**LOC100795045 (KH type-2 domain-containing protein) in Glycine max**

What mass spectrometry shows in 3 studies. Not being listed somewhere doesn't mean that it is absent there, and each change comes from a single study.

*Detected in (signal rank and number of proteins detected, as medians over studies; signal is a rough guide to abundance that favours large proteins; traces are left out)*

seed | no. 260 of 3500 (1 study)
alternative protein food | no. 310 of 4300 (1 study)
root | no. 990 of 5500 (1 study)